Helicobacter pylori grpE – Protein GrpE

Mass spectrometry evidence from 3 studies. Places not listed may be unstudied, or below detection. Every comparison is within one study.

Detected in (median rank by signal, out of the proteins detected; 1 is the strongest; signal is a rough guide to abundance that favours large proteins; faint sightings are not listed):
  cultured cells: #140 of 1100 (3 studies, 95 to 220)

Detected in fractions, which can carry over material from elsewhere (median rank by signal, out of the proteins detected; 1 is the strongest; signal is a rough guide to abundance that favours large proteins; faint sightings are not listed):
  cultured cells, shaving supernatant: #53 of 800 (1 study)

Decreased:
  shaving supernatant of live Helicobacter pylori strain J99 cells | trypsin shaving vs no trypsin, 10 min, unfixed cells | 2.2x (n=4)
  shaving supernatant of live Helicobacter pylori strain J99 cells | trypsin shaving vs no trypsin, 20 min, unfixed cells | 2.4x (n=4)
  shaving supernatant of live Helicobacter pylori strain J99 cells | trypsin shaving vs no trypsin, 30 min, unfixed cells | 1.9x (n=4)